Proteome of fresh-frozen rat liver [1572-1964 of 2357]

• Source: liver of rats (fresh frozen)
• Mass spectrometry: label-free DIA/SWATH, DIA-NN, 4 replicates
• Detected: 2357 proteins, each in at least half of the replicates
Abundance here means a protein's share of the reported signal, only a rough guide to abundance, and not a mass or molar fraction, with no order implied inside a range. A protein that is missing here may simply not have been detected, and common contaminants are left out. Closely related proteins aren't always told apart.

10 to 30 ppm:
• Abca5, Cholesterol transporter ABCA5 [Q8CF82]
• Abcd1, ATP-binding cassette sub-family D member 1 [D3ZHR2]
• Abcg2, Broad substrate specificity ATP-binding cassette transporter ABCG2 [Q80W57]
• Abi1, Abl interactor 1 [Q9QZM5]
• Acbd3, Golgi resident protein GCP60 [Q7TNY6]
• Acbd6, Acyl-CoA-binding domain-containing protein 6 [Q5RJK8]
• Acsm3, Acyl-coenzyme A synthetase ACSM3, mitochondrial [Q6SKG1]
• Acyp2, Acylphosphatase-2 [P35745]
• Ada, Adenosine deaminase [Q920P6]
• Aif1, Allograft inflammatory factor 1 [P55009]
• Akap1, A-kinase anchor protein 1, mitochondrial [O88884]
• Akt2, RAC-beta serine/threonine-protein kinase [P47197]
• Allc, Probable inactive allantoicase [Q6AYP0]
• Anp32e, Acidic leucine-rich nuclear phosphoprotein 32 family member E [Q5XIE0]
• Ap3m1, AP-3 complex subunit mu-1 [P53676]
• Arfgef1/Arfgef2, Brefeldin A-inhibited guanine nucleotide-exchange protein 1 [D4A631]
• Arfgef2, Brefeldin A-inhibited guanine nucleotide-exchange protein 2 [Q7TSU1]
• Arglu1, Arginine and glutamate-rich protein 1 [Q5BJT0]
• Arhgap17, Rho GTPase-activating protein 17 [Q99N37]
• Arl2, ADP-ribosylation factor-like protein 2 [O08697]
• Arl3, ADP-ribosylation factor-like protein 3 [P37996]
• Armt1, Damage-control phosphatase ARMT1 [Q6AYT5]
• Atp2b1, Plasma membrane calcium-transporting ATPase 1 [P11505]
• Atp6v0a1, V-type proton ATPase 116 kDa subunit a 1 [P25286]
• Atp6v1c1, V-type proton ATPase subunit C 1 [Q5FVI6]
• Atp6v1f, V-type proton ATPase subunit F [P50408]
• Aup1, Lipid droplet-regulating VLDL assembly factor AUP1 [A1L134]
• Aurkb, Aurora kinase B [O55099]
• Bag1, BAG family molecular chaperone regulator 1 [B0K019]
• Bag5, BAG family molecular chaperone regulator 5 [Q5QJC9]
• Baiap2, BAR/IMD domain-containing adapter protein 2 [Q6GMN2]
• Baiap2l1, BAR/IMD domain-containing adapter protein 2-like 1 [Q3KR97]
• Bcar1, Breast cancer anti-estrogen resistance protein 1 [Q63767]
• Bckdk, Branched-chain alpha-ketoacid dehydrogenase kinase [Q00972]
• Bdh2, Dehydrogenase/reductase SDR family member 6 [D4A1J4]
• Bid, BH3-interacting domain death agonist [Q9JLT6]
• Bnip1, Vesicle transport protein SEC20 [Q8VHI8]
• Brinp1, BMP/retinoic acid-inducible neural-specific protein 1 [Q925T8]
• C6, Complement component C6 [Q811M5]
• C8b, Complement component C8 beta chain [P55314]
• Ca8, Carbonic anhydrase-related protein [Q5PPN4]
• Cacna1s, Voltage-dependent L-type calcium channel subunit alpha-1S [Q02485]
• Camk1, Calcium/calmodulin-dependent protein kinase type 1 [Q63450]
• Capn1, Calpain-1 catalytic subunit [P97571]
• Capn2, Calpain-2 catalytic subunit [Q07009]
• Cask, Peripheral plasma membrane protein CASK [Q62915]
• Cavin2, Caveolae-associated protein 2 [Q66H98]
• Ccdc93, Coiled-coil domain-containing protein 93 [Q5BJT7]
• Cd2ap, CD2-associated protein [F1LRS8]
• Cd302, CD302 antigen [Q5FVR3]
• Cdc42bpb, Serine/threonine-protein kinase MRCK beta [Q7TT49]
• Cdc5l, Cell division cycle 5-like protein [O08837]
• Cfi, Complement factor I [Q9WUW3]
• Chid1, Chitinase domain-containing protein 1 [A0JPQ9]
• Chkb, Choline/ethanolamine kinase [O54783]
• Chmp3, Charged multivesicular body protein 3 [Q8CGS4]
• Chmp5, Charged multivesicular body protein 5 [Q4QQV8]
• Ciao1, Probable cytosolic iron-sulfur protein assembly protein CIAO1 [Q5M7T1]
• Ciapin1, Anamorsin [Q5XID1]
• Clec4f, C-type lectin domain family 4 member F [P10716]
• Clpb, Mitochondrial disaggregase [Q9WTT2]
• Col11a1, Collagen alpha-1(XI) chain [P20909]
• Coro1a, Coronin-1A [Q91ZN1]
• Coro7, Coronin-7 [O35828]
• Cpne1, Copine-1 [D4A1R8]
• Crot, Peroxisomal carnitine O-octanoyltransferase [P11466]
• Csnk1a1, Casein kinase I isoform alpha [P97633]
• Csnk1d, Casein kinase I isoform delta [Q06486]
• Csnk2a1, Casein kinase II subunit alpha [P19139]
• Ctbs, Di-N-acetylchitobiase [Q01460]
• Ctnnbl1, Beta-catenin-like protein 1 [Q4V8K2]
• Ctps2, CTP synthase 2 [Q5U2N0]
• Cul3, Cullin-3 [B5DF89]
• Cul5, Cullin-5 [Q9JJ31]
• Cyp2j3, Cytochrome P450 2J3 [P51590]
• Dab2, Disabled homolog 2 [O88797]
• Dcaf11, DDB1- and CUL4-associated factor 11 [Q5M9G8]
• Dcaf8, DDB1- and CUL4-associated factor 8 [Q5U2M6]
• Dcn, Decorin [Q01129]
• Dcps, m7GpppX diphosphatase [Q8K4F7]
• Ddx21, Nucleolar RNA helicase 2 [Q3B8Q1]
• Ddx46, Probable ATP-dependent RNA helicase DDX46 [Q62780]
• Dek, Protein DEK [Q6AXS3]
• Dhcr24, Delta(24)-sterol reductase [Q5BQE6]
• Dhodh, Dihydroorotate dehydrogenase (quinone), mitochondrial [Q63707]
• Dhrs7b, Dehydrogenase/reductase SDR family member 7B [Q5RJY4]
• Dhx30, ATP-dependent RNA helicase DHX30 [Q5BJS0]
• Dkc1, H/ACA ribonucleoprotein complex subunit DKC1 [P40615]
• Dnajb6, DnaJ homolog subfamily B member 6 [Q6AYU3]
• Dpp7, Dipeptidyl peptidase 2 [Q9EPB1]
• Dpy30, Protein dpy-30 homolog [Q8K3E7]
• Drap1, Dr1-associated corepressor [A0JPP1]
• Dync1li1, Cytoplasmic dynein 1 light intermediate chain 1 [Q9QXU8]
• Dync1li2, Cytoplasmic dynein 1 light intermediate chain 2 [Q62698]
• Dync2h1, Cytoplasmic dynein 2 heavy chain 1 [Q9JJ79]
• Ecm1, Extracellular matrix protein 1 [Q62894]
• Edc4, Enhancer of mRNA-decapping protein 4 [Q3ZAV8]
• Eif2ak2, Interferon-induced, double-stranded RNA-activated protein kinase [Q63184]
• Eif2b3, Translation initiation factor eIF2B subunit gamma [P70541]
• Eif2b4, Translation initiation factor eIF2B subunit delta [Q63186]
• Eif2b5, Translation initiation factor eIF2B subunit epsilon [Q64350]
• Elac2, Zinc phosphodiesterase ELAC protein 2 [Q8CGS5]
• Emc10, ER membrane protein complex subunit 10 [Q6AYH6]
• Emc3, ER membrane protein complex subunit 3 [Q5U2V8]
• Epn2, Epsin-2 [Q9Z1Z3]
• Erc1/Erc2, ELKS/Rab6-interacting/CAST family member 1 [Q811U3]
• Ermp1, Endoplasmic reticulum metallopeptidase 1 [Q6UPR8]
• Esrp2, Epithelial splicing regulatory protein 2 [B2RYJ8]
• Esyt1, Extended synaptotagmin-1 [Q9Z1X1]
• F12, Coagulation factor XII [D3ZTE0]
• Faf1, FAS-associated factor 1 [Q924K2]
• Fam98a, Protein FAM98A [Q5FWT1]
• Fbxo3, F-box only protein 3 [D4ABP9]
• Fbxo6, F-box only protein 6 [Q923V4]
• Fbxo7, F-box only protein 7 [Q68FS3]
• Fcer1g, High affinity immunoglobulin epsilon receptor subunit gamma [P20411]
• Fcho2, F-BAR domain only protein 2 [D3ZYR1]
• Fgl1, Fibrinogen-like protein 1 [Q5M8C6]
• Fip1l1, Pre-mRNA 3'-end-processing factor FIP1 [Q5U317]
• Fkbp9, Peptidyl-prolyl cis-trans isomerase FKBP9 [Q66H94]
• Flot1, Flotillin-1 [Q9Z1E1]
• Flot2, Flotillin-2 [Q9Z2S9]
• Fmr1, Fragile X messenger ribonucleoprotein 1 [Q80WE1]
• Fubp1, Far upstream element-binding protein 1 [Q32PX7]
• Fxn, Frataxin, mitochondrial [D3ZYW7]
• G6pc1, Glucose-6-phosphatase catalytic subunit 1 [P43428]
• Gaa, Lysosomal alpha-glucosidase [Q6P7A9]
• Gak, Cyclin-G-associated kinase [P97874]
• Gale, UDP-glucose 4-epimerase [P18645]
• Gar1, H/ACA ribonucleoprotein complex subunit 1 [Q6AYA1]
• Gbp2, Guanylate-binding protein 2 [Q63663]
• Gch1, GTP cyclohydrolase 1 [P22288]
• Gfer, FAD-linked sulfhydryl oxidase ALR [Q63042]
• Ggact, Gamma-glutamylaminecyclotransferase [Q4KM86]
• Glg1, Golgi apparatus protein 1 [Q62638]
• Glyr1, Cytokine-like nuclear factor N-PAC [Q5RKH0]
• Gnaq, Guanine nucleotide-binding protein G(q) subunit alpha [P82471]
• Golph3, Golgi phosphoprotein 3 [Q9ERE4]
• Gosr2, Golgi SNAP receptor complex member 2 [O35165]
• Grb14, Growth factor receptor-bound protein 14 [O88900]
• Grn, Progranulin [P23785]
• Gstm5, Glutathione S-transferase Mu 5 [Q9Z1B2]
• Hbs1l, HBS1-like protein [Q6AXM7]
• Hdgfl2, Hepatoma-derived growth factor-related protein 2 [Q925G1]
• Hdhd2, Haloacid dehalogenase-like hydrolase domain-containing protein 2 [Q6AYR6]
• Hmbs, Porphobilinogen deaminase [P19356]
• Hmgn2, Non-histone chromosomal protein HMG-17 [P18437]
• Hmox1, Heme oxygenase 1 [P06762]
• Hspa13, Heat shock 70 kDa protein 13 [O35162]
• Hspa14, Heat shock 70 kDa protein 14 [Q6AYB4]
• Icam1, Intercellular adhesion molecule 1 [Q00238]
• Ier3ip1, Immediate early response 3-interacting protein 1 [P85007]
• Ift172, Intraflagellar transport protein 172 homolog [Q9JKU3]
• Igf1, Insulin-like growth factor 1 [P08025]
• Igfals, Insulin-like growth factor-binding protein complex acid labile subunit [P35859]
• Ilf2, Interleukin enhancer-binding factor 2 [Q7TP98]
• Ilf3, Interleukin enhancer-binding factor 3 [Q9JIL3]
• Ist1, IST1 homolog [Q568Z6]
• Itpr3, Inositol 1,4,5-trisphosphate-gated calcium channel ITPR3 [Q63269]
• Itsn1, Intersectin-1 [Q9WVE9]
• Jpt2, Jupiter microtubule associated homolog 2 [Q5BK20]
• Kcna1, Potassium voltage-gated channel subfamily A member 1 [P10499]
• Kcnh3, Voltage-gated inwardly rectifying potassium channel KCNH3 [O89047]
• Kif1b, Kinesin-like protein KIF1B [O88658]
• Kifbp, KIF-binding protein [Q4G074]
• Klc4, Kinesin light chain 4 [Q5PQM2]
• Lcat, Phosphatidylcholine-sterol acyltransferase [P18424]
• Lgals3, Galectin-3 [P08699]
• Lin7a, Protein lin-7 homolog A [Q9Z250]
• Lrrfip1, Leucine-rich repeat flightless-interacting protein 1 [Q66HF9]
• Lsr, Lipolysis-stimulated lipoprotein receptor [Q9WU74]
• Lyn, Tyrosine-protein kinase Lyn [Q07014]
• Lzic, Protein LZIC [Q5PQN7]
• Macf1, Microtubule-actin cross-linking factor 1 [D3ZHV2]
• Manba, Beta-mannosidase [Q4FZV0]
• Map2k1, Dual specificity mitogen-activated protein kinase kinase 1 [Q01986]
• Mapk3, Mitogen-activated protein kinase 3 [P21708]
• Mat2a, S-adenosylmethionine synthase isoform type-2 [P18298]
• Mecp2, Methyl-CpG-binding protein 2 [Q00566]
• Memo1, Protein MEMO1 [Q4QQR9]
• Metap2, Methionine aminopeptidase 2 [P38062]
• Mettl26, Methyltransferase-like 26 [Q497C3]
• Mfn1, Mitofusin-1 [Q8R4Z9]
• Mfn2, Mitofusin-2 [Q8R500]
• Micu1, Calcium uptake protein 1, mitochondrial [Q6P6Q9]
• Mink1, Misshapen-like kinase 1 [F1LP90]
• Mipep, Mitochondrial intermediate peptidase [Q01992]
• Mmgt1, ER membrane protein complex subunit 5 [B5DF51]
• Mpp2, MAGUK p55 subfamily member 2 [D3ZAA9]
• Mprip, Myosin phosphatase Rho-interacting protein [Q9ERE6]
• Mrpl16, Large ribosomal subunit protein uL16m [Q5M818]
• Mrpl37, Large ribosomal subunit protein mL37 [Q6AXT0]
• Mrps26, Small ribosomal subunit protein mS26 [Q9EPJ3]
• Mybbp1a, Myb-binding protein 1A [O35821]
• Myg1, MYG1 exonuclease [Q641W2]
• Myh11, Myosin-11 [Q63862]
• Myh7, Myosin-7 [P02564]
• Myo1d, Unconventional myosin-Id [Q63357]
• Naa11, N-alpha-acetyltransferase 11 [Q4V8K3]
• Naa35, N-alpha-acetyltransferase 35, NatC auxiliary subunit [Q6DKG0]
• Nae1, NEDD8-activating enzyme E1 regulatory subunit [Q9Z1A5]
• Nap1l1, Nucleosome assembly protein 1-like 1 [Q9Z2G8]
• Ncstn, Nicastrin [Q8CGU6]
• Necap2, Adaptin ear-binding coat-associated protein 2 [Q6P756]
• Nedd4, E3 ubiquitin-protein ligase NEDD4 [Q62940]
• Nek7, Serine/threonine-protein kinase Nek7 [D3ZBE5]
• Ngly1, Peptide-N(4)-(N-acetyl-beta-glucosaminyl)asparagine amidase [Q5XI55]
• Nherf2, Na(+)/H(+) exchange regulatory cofactor NHE-RF2 [Q920G2]
• Nlrx1, NLR family member X1 [Q5FVQ8]
• Nolc1, Nucleolar and coiled-body phosphoprotein 1 [P41777]
• Nop58, Nucleolar protein 58 [Q9QZ86]
• Nqo2, Ribosyldihydronicotinamide dehydrogenase [quinone] [Q6AY80]
• Nrdc, Nardilysin [P47245]
• Nubp1, Cytosolic Fe-S cluster assembly factor NUBP1 [Q5I0L4]
• Nubp2, Cytosolic Fe-S cluster assembly factor NUBP2 [Q68FS1]
• Nudcd2, NudC domain-containing protein 2 [Q5M823]
• Nudt19, Acyl-coenzyme A diphosphatase NUDT19 [Q6AYD9]
• Nudt2, Bis(5'-nucleosyl)-tetraphosphatase [asymmetrical] [Q6PEC0]
• Nudt9, ADP-ribose pyrophosphatase, mitochondrial [Q5XIG0]
• Numb, Protein numb homolog [Q2LC84]
• Nup35, Nucleoporin NUP35 [Q68FY1]
• Nup88, Nuclear pore complex protein Nup88 [O08658]
• Nup93, Nuclear pore complex protein Nup93 [Q66HC5]
• Oga, Protein O-GlcNAcase [Q8VIJ5]
• Optn, Optineurin [Q8R5M4]
• Os9, Protein OS-9 [Q5RKH6]
• Osgep, tRNA N6-adenosine threonylcarbamoyltransferase [Q9WVS2]
• Oxr1, Oxidation resistance protein 1 [Q4V8B0]
• P20762, Ig gamma-2C chain C region
• P3h1, Prolyl 3-hydroxylase 1 [Q9R1J8]
• Palld, Palladin [P0C5E3]
• Palmd, Palmdelphin [Q4KM62]
• Pars2, Probable proline--tRNA ligase, mitochondrial [Q5M7W7]
• Pcnp, PEST proteolytic signal-containing nuclear protein [Q7TP40]
• Pctp, Phosphatidylcholine transfer protein [P53809]
• Pdcd10, Programmed cell death protein 10 [Q6NX65]
• Pdcd4, Programmed cell death protein 4 [Q9JID1]
• Pde4d, 3',5'-cyclic-AMP phosphodiesterase 4D [P14270]
• Pdk1, [Pyruvate dehydrogenase (acetyl-transferring)] kinase isozyme 1, mitochondrial [Q63065]
• Pef1, Peflin [Q641Z8]
• Pex3, Peroxisomal biogenesis factor 3 [Q9JJK4]
• Pex5, Peroxisomal targeting signal 1 receptor [Q2M2R8]
• Pfkfb3/Pfkfb1/Pfkfb4/…, 6-phosphofructo-2-kinase/fructose-2,6-bisphosphatase 3 [O35552]
• Pfkm, ATP-dependent 6-phosphofructokinase, muscle type [P47858]
• Pgam5, Serine/threonine-protein phosphatase PGAM5, mitochondrial [Q562B5]
• Phf11, PHD finger protein 11 [Q5I0E2]
• Phf5a, PHD finger-like domain-containing protein 5A [P83871]
• Phyhd1, Phytanoyl-CoA dioxygenase domain-containing protein 1 [Q5BJP9]
• Pi4ka, Phosphatidylinositol 4-kinase alpha [O08662]
• Pir, Pirin [Q5M827]
• Plaat3, Phospholipase A and acyltransferase 3 [P53817]
• Plbd2, Putative phospholipase B-like 2 [Q4QQW8]
• Plcb1, 1-phosphatidylinositol 4,5-bisphosphate phosphodiesterase beta-1 [P10687]
• Plrg1, Pleiotropic regulator 1 [Q9WUC8]
• Ppat, Amidophosphoribosyltransferase [P35433]
• Ppip5k1, Inositol hexakisphosphate and diphosphoinositol-pentakisphosphate kinase 1 [P0C644]
• Ppm1f, Protein phosphatase 1F [Q9WVR7]
• Ppm1g, Protein phosphatase 1G [F1LNI5]
• Ppp1cc, Serine/threonine-protein phosphatase PP1-gamma catalytic subunit [P63088]
• Ppp4c, Serine/threonine-protein phosphatase 4 catalytic subunit [Q5BJ92]
• Ppp5c, Serine/threonine-protein phosphatase 5 [P53042]
• Ppp6c, Serine/threonine-protein phosphatase 6 catalytic subunit [Q64620]
• Prkaa1, 5'-AMP-activated protein kinase catalytic subunit alpha-1 [P54645]
• Prkaa2, 5'-AMP-activated protein kinase catalytic subunit alpha-2 [Q09137]
• Prkab1, 5'-AMP-activated protein kinase subunit beta-1 [P80386]
• Prkca, Protein kinase C alpha type [P05696]
• Prmt1, Protein arginine N-methyltransferase 1 [Q63009]
• Prp4k, Serine/threonine-protein kinase PRP4 homolog [Q5RKH1]
• Prpsap1, Phosphoribosyl pyrophosphate synthase-associated protein 1 [Q63468]
• Prpsap2, Phosphoribosyl pyrophosphate synthase-associated protein 2 [O08618]
• Prxl2b, Prostamide/prostaglandin F synthase [D3ZVR7]
• Pspc1, Paraspeckle component 1 [Q4KLH4]
• Psph, Phosphoserine phosphatase [Q5M819]
• Ptbp3, Polypyrimidine tract-binding protein 3 [Q9Z118]
• Ptk2, Focal adhesion kinase 1 [O35346]
• Ptpmt1, Phosphatidylglycerophosphatase and protein-tyrosine phosphatase 1 [P0C089]
• Ptpn1, Tyrosine-protein phosphatase non-receptor type 1 [P20417]
• Ptpn11, Tyrosine-protein phosphatase non-receptor type 11 [P41499]
• Ptprf, Receptor-type tyrosine-protein phosphatase F [Q64604]
• Pxn, Paxillin [Q66H76]
• Qki, KH domain-containing RNA-binding protein QKI [Q91XU1]
• Rab29, Ras-related protein Rab-7L1 [Q63481]
• Rab3c, Ras-related protein Rab-3C [P62824]
• Rab3gap2, Rab3 GTPase-activating protein non-catalytic subunit [Q5U1Z0]
• Rab4a, Ras-related protein Rab-4A [P05714]
• Rab8b, Ras-related protein Rab-8B [P70550]
• Rabac1, Prenylated Rab acceptor protein 1 [O35394]
• Rabggtb, Geranylgeranyl transferase type-2 subunit beta [Q08603]
• Rala, Ras-related protein Ral-A [P63322]
• Ralb, Ras-related protein Ral-B [P36860]
• Rap2b, Ras-related protein Rap-2b [P61227]
• Rbm47, RNA-binding protein 47 [Q66H68]
• Reep5, Receptor expression-enhancing protein 5 [B2RZ37]
• Rer1, Protein RER1 [Q498C8]
• Rnf114, E3 ubiquitin-protein ligase RNF114 [Q6J2U6]
• Rtn3, Reticulon-3 [Q6RJR6]
• Rwdd1, RWD domain-containing protein 1 [Q99ND9]
• Rwdd4, RWD domain-containing protein 4 [Q569B7]
• S100a11, Protein S100-A11 [Q6B345]
• S100a4, Protein S100-A4 [P05942]
• S100a8, Protein S100-A8 [P50115]
• Sbds, Ribosome maturation protein SBDS [Q5RK30]
• Sec11a, Signal peptidase complex catalytic subunit SEC11A [P42667]
• Septin3, Neuronal-specific septin-3 [Q9WU34]
• Serpina3m, Serine protease inhibitor A3M [Q63556]
• Sf3a2, Splicing factor 3A subunit 2 [Q6AXT8]
• Sf3b4, Splicing factor 3B subunit 4 [Q6AYL5]
• Sgk2, Serine/threonine-protein kinase Sgk2 [Q8R4U9]
• Sh3gl1, Endophilin-A2 [O35964]
• Sh3glb1, Endophilin-B1 [Q6AYE2]
• Sil1, Nucleotide exchange factor SIL1 [Q6P6S4]
• Slc22a1, Solute carrier family 22 member 1 [Q63089]
• Slc22a7, Solute carrier family 22 member 7 [Q5RLM2]
• Slc26a1, Sulfate anion transporter 1 [P45380]
• Slc27a1, Long-chain fatty acid transport protein 1 [P97849]
• Slc30a1, Proton-coupled zinc antiporter SLC30A1 [Q62720]
• Slk, STE20-like serine/threonine-protein kinase [O08815]
• Smpdl3a, Cyclic GMP-AMP phosphodiesterase SMPDL3A [Q641Z7]
• Smu1, WD40 repeat-containing protein SMU1 [Q99M63]
• Snap23, Synaptosomal-associated protein 23 [O70377]
• Snap29, Synaptosomal-associated protein 29 [Q9Z2P6]
• Snf8, Vacuolar-sorting protein SNF8 [Q5RK19]
• Snrpc, U1 small nuclear ribonucleoprotein C [D3ZCL3]
• Snx17, Sorting nexin-17 [Q6AYS6]
• Soat2, Sterol O-acyltransferase 2 [Q7TQM4]
• Sparcl1, SPARC-like protein 1 [P24054]
• Spryd7, SPRY domain-containing protein 7 [Q5M7T2]
• Ssrp1, FACT complex subunit SSRP1 [Q04931]
• Stim1, Stromal interaction molecule 1 [P84903]
• Stk24, Serine/threonine-protein kinase 24 [B0LT89]
• Stk3, Serine/threonine-protein kinase 3 [O54748]
• Stmn1, Stathmin [P13668]
• Strn3, Striatin-3 [P58405]
• Stx4, Syntaxin-4 [Q08850]
• Stx5, Syntaxin-5 [Q08851]
• Stx7, Syntaxin-7 [O70257]
• Stxbp2, Syntaxin-binding protein 2 [Q62753]
• Sugct, Succinyl-CoA:glutarate CoA-transferase [Q68FU4]
• Supv3l1, ATP-dependent RNA helicase SUPV3L1, mitochondrial [Q5EBA1]
• Synj1, Synaptojanin-1 [Q62910]
• Taco1, Translational activator of cytochrome c oxidase 1 [B2RYT9]
• Tagln, Transgelin [P31232]
• Taok3, Serine/threonine-protein kinase TAO3 [Q53UA7]
• Tap1, Antigen peptide transporter 1 [P36370]
• Tars2, Threonine--tRNA ligase, mitochondrial [Q68FW7]
• Tat, Tyrosine aminotransferase [P04694]
• Tbcel, Tubulin-specific chaperone cofactor E-like protein [Q5PQJ7]
• Tdrd7, Tudor domain-containing protein 7 [Q9R1R4]
• Thtpa, Thiamine-triphosphatase [Q8CGV7]
• Timm10, Mitochondrial import inner membrane translocase subunit Tim10 [P62074]
• Timm23, Mitochondrial import inner membrane translocase subunit Tim23 [O35093]
• Timm8b, Mitochondrial import inner membrane translocase subunit Tim8 B [P62078]
• Tiprl, TIP41-like protein [A2VCX1]
• Tmco1, Calcium load-activated calcium channel [Q5I0H4]
• Tmem135, Transmembrane protein 135 [Q5U4F4]
• Tmlhe, Trimethyllysine dioxygenase, mitochondrial [Q91ZW6]
• Tmx2, Thioredoxin-related transmembrane protein 2 [Q5XIK2]
• Tor1aip1, Torsin-1A-interacting protein 1 [Q5PQX1]
• Trip12, E3 ubiquitin-protein ligase TRIP12 [F1LP64]
• Trpv4, Transient receptor potential cation channel subfamily V member 4 [Q9ERZ8]
• Tsg101, Tumor susceptibility gene 101 protein [Q6IRE4]
• Ttc39b, Tetratricopeptide repeat protein 39B [D3ZC96]
• Txndc15, Thioredoxin domain-containing protein 15 [Q5BJT4]
• Uba3, NEDD8-activating enzyme E1 catalytic subunit [Q99MI7]
• Ubl4a, Ubiquitin-like protein 4A [B2GV38]
• Ubr4, E3 ubiquitin-protein ligase UBR4 [Q2TL32]
• Ubtf, Nucleolar transcription factor 1 [P25977]
• Ugt1a7, UDP-glucuronosyltransferase 1A7 [Q64633]
• Uqcc2, Ubiquinol-cytochrome-c reductase complex assembly factor 2 [B5DFN3]
• Uqcc3, Ubiquinol-cytochrome-c reductase complex assembly factor 3 [P0CD94]
• Usp10, Ubiquitin carboxyl-terminal hydrolase 10 [Q3KR59]
• Usp15, Ubiquitin carboxyl-terminal hydrolase 15 [Q9R085]
• Usp7, Ubiquitin carboxyl-terminal hydrolase 7 [Q4VSI4]
• Vac14, Protein VAC14 homolog [Q80W92]
• Vamp3/Vamp2, Vesicle-associated membrane protein 3 [P63025]
• Vamp7, Vesicle-associated membrane protein 7 [Q9JHW5]
• Vcpip1, Deubiquitinating protein VCPIP1 [Q8CF97]
• Vkorc1l1, Vitamin K epoxide reductase complex subunit 1-like protein 1 [Q6TEK3]
• Vti1b, Vesicle transport through interaction with t-SNAREs homolog 1B [P58200]
• Washc1, WASH complex subunit 1 [B2RYF7]
• Washc2, WASH complex subunit 2 [Q80X08]
• Wasl, Actin nucleation-promoting factor WASL [O08816]
• Wbp2, WW domain-binding protein 2 [Q8R478]
• Wdr12, Ribosome biogenesis protein WDR12 [P61480]
• Wdr26, WD repeat-containing protein 26 [F1LTR1]
• Wdr7, WD repeat-containing protein 7 [Q9ERH3]
• Wdr91, WD repeat-containing protein 91 [B2RYI0]
• Wnk1, Serine/threonine-protein kinase WNK1 [Q9JIH7]
• Xpo1, Exportin-1 [Q80U96]
• Yap1, Transcriptional coactivator YAP1 [Q2EJA0]
• Yipf4, Protein YIPF4 [Q5M7T4]
• Ykt6, Synaptobrevin homolog YKT6 [Q5EGY4]
• Yme1l1, ATP-dependent zinc metalloprotease YME1L1 [Q925S8]